== Rattus norvegicus Commd3, COMM domain-containing protein 3 ==

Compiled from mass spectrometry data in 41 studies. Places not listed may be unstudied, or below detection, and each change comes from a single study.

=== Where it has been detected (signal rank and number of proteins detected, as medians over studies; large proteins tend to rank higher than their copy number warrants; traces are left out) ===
- NR8383 macrophages  rank 650 of 1300 (1 study)
- cortical neurons  rank 1700 of 4700 (1 study)
- cardiac fibroblasts  rank 1300 of 2800 (1 study)
- NR8383 cells  rank 1600 of 3700 (2 studies, 730 to 2400)
- cardiomyocytes  rank 1600 of 3000 (1 study)
- spinal cord  rank 2400 of 5500 (4 studies, 1700 to 3600)
- lung  rank 2800 of 7600 (2 studies, 2600 to 3100)
- hippocampus  rank 2600 of 6400 (4 studies, 1700 to 3600)
- kidney  rank 2800 of 7300 (3 studies, 2400 to 3200)
- right atrium  rank 2500 of 5700 (1 study)
- liver  rank 2100 of 3900 (6 studies, 930 to 3000)
- INS-1E cells  rank 3400 of 10000 (1 study)
- PC12 cells  rank 2000 of 3600 (3 studies, 1200 to 2300)
- astrocytes  rank 2100 of 3700 (1 study)
- lateral septum  rank 2100 of 3800 (1 study)
- left atrium  rank 2600 of 5600 (1 study)
- frontal cortex  rank 2700 of 5800 (2 studies, 930 to 4500)
- right ventricle  rank 2600 of 5300 (1 study)
- INS-1 cells  rank 2500 of 4600 (1 study)
- left ventricle  rank 2700 of 5400 (1 study)
- cerebellar white matter  rank 2700 of 4900 (1 study)
- bone marrow mesenchymal stromal cells  rank 3400 of 7300 (1 study)
- cerebellum molecular layer  rank 2900 of 5100 (1 study)
- cerebral cortex  rank 2600 of 3900 (1 study)
- prostate  rank 2600 of 3900 (1 study)
- neurointermediate lobe of pituitary  rank 3800 of 7400 (2 studies, 3600 to 3900)
- nucleus accumbens  rank 3400 of 5900 (2 studies, 3100 to 3700)
- kidney tubules  rank 3600 of 5900 (1 study)
- heart  rank 3500 of 5400 (2 studies, 3000 to 3900)
- glomerulus  rank 4200 of 6200 (1 study)

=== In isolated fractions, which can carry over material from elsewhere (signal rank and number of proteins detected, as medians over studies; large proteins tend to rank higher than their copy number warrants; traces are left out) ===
- INS-1E cells, membranes  rank 2100 of 9300 (1 study)

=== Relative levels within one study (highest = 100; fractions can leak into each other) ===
- fractions of INS-1E cells: membranes 100, cytoplasm 66, whole 62, nucleus 18

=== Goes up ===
- ATG5 knockout vs wild type [rat PC12 cells (total cell lysate)]: 2.4× (n=3)

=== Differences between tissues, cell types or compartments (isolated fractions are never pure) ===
- nucleus vs total lysate [Rattus norvegicus INS-1E cells]: 3.2× lower (n=3)